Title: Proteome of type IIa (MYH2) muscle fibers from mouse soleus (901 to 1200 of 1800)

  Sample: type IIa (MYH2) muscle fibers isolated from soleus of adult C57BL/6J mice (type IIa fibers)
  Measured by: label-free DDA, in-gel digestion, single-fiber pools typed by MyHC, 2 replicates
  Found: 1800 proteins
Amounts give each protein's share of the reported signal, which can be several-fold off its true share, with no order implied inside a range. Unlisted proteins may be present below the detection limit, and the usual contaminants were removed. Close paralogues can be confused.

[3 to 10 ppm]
  Acacb
  Acsf2
  Actr2
  Acyp2
  Adck1
  Adh1
  Adh5
  Adss1
  Afg1l
  Agk
  Ahcy
  Ahnak
  Ano10
  Apeh
  Apoa4
  Arl8b
  Arpc2
  Arpc3
  Atp1b4
  Atp6v1a
  Atp6v1e1
  Banf1
  Bcam
  Bcap29
  Bgn
  Cacng1
  Calm3/Calm2/Calm1/…
  Cand1
  Capn2
  Capns1
  Capza1
  Cbr1
  Ccdc127
  Ccdc51
  Cd151
  Ces1d
  Chp1
  Cisd3
  Clic1
  Clip1
  Clpb
  Cmc2
  Cnpy2
  Coa7
  Cops3
  Cops4
  Cops7a
  Coq4
  Coro1b
  Cox20
  Cox7a2l
  Csnk2b
  Csrp3
  Cul2
  Cyb5a
  Dag1
  Dctn1
  Dguok
  Dhrs1
  Dhrs7b
  Dmd
  Dnaja1
  Dnajc19
  Dnajc3
  Dync1li2
  Dysf
  Echdc3
  Ecsit
  Eea1
  Ehd1
  Eif2s3x
  Eif3a
  Eif3b
  Eif3c
  Eif3i
  Eif3m
  Eif4a2
  Eloc
  Emc10
  Emc3
  Emc7
  Erlin2/Erlin1
  Erp29
  Fam136a
  Farsb
  Fmc1
  Gadd45gip1
  Gde1
  Glg1
  Gls
  Gmpr
  Gnai2
  Gnb1
  Gpd1l
  Gpt
  Gsk3b
  Gstp1/Gstp2
  H1-0
  Hagh
  Hal
  Hmgn2
  Hnrnpk
  Hscb
  Jagn1
  Kera
  Kyat1
  Lclat1
  Ldhd
  Lemd2
  Lias
  Lman2
  Lnpep
  Lpl
  Lrpap1
  Magt1
  Maip1
  Man1a2
  Marchf5
  Me1
  Mesd
  Metap1d
  Mrpl18
  Mrpl22
  Mrpl30
  Mrpl38
  Mrpl4
  Mrpl41
  Mrpl43
  Mrpl44
  Mrpl45
  Mrpl47
  Mrpl48
  Mrpl49
  Mrpl53
  Mrpl58
  Mrpl9
  Mrps10
  Mrps15
  Mrps2
  Mrps25
  Mrps6
  Mrps7
  Mrps9
  Msra
  Mul1
  Myh10
  Myh11
  Myh13
  Mylpf
  Myorg
  Naca
  Ncln
  Ndufaf2
  Ndufaf3
  Ndufaf5
  Nfu1
  Nln
  Nomo1
  Nudt13
  Nudt8
  Ogn
  Oma1
  Oxa1l
  Pcbp1
  Pebp1
  Pex11b
  Pfn2
  Phkb
  Pla2g12a
  Plbd1
  Plp1
  Ppp1r3a
  Ppp2r5a
  Ppp3ca
  Pptc7
  Prdx4
  Prdx6
  Psap
  Psmc1
  Psmc2
  Psmc3
  Psmc4
  Psmc6
  Psme2
  Qdpr
  Rab24
  Rala
  Ran
  Rmnd1
  Rngtt
  Rpl13
  Rpl14
  Rpl15
  Rpl17
  Rpl18
  Rpl19
  Rpl22
  Rpl23
  Rpl27a
  Rpl31
  Rpl37a
  Rpl4
  Rpl6
  Rpl7a
  Rplp1
  Rps15
  Rps17
  Rps27
  Rps28
  Rps6
  Rps8
  Rps9
  Rtcb
  S100a1
  Sars2
  Sbk2
  Scarb2
  Sdf2
  Sec11a
  Selenbp1/Selenbp2
  Selenot
  Serpina1a/Serpina1c
  Serpinb6
  Sirt3
  Slc2a4
  Slc30a9
  Slc44a2
  Smim12
  Spr
  Strn3
  Surf1
  Syngr2
  Synpo2l
  Tagln2
  Tbrg4
  Tefm
  Tfrc
  Timm13
  Timm22
  Timm23
  Timm29
  Timm8a1/Timm8a2
  Tmco1
  Tmed4
  Tmem256
  Tmx2
  Tmx3
  Tomm20
  Tomm40l
  Tomm5
  Tomm70
  Ttc19
  Tubb2a
  Txndc5
  Txnrd1
  Unc45b
  Uqcc1
  Vamp3
  Vps29
  Vps35
  Yars1
  Ybx1
  Yif1b
  Ywhaq
  Zswim4

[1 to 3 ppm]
  Abhd16a
  Anxa3
  Atic
  Cacng6
  Clpx
  Cox17
  Cul3
  Diablo
  Dynlrb1
  Esyt1
  Fsd2
  Gng12
  Gsn
  Gsr
  Hbb-b1
  Lars2
  Mff
  Mgll
  Mospd1
  Mrpl17
  Mrpl55
  Rab1b
  Rars1
  Rcn2
  Rpl7
  Rps26
  Sar1b
  Serpina3k
  Slc25a35
  Spcs3
  Tf
  Tmem186
  Tmx1
  Tomm6
  Tubb5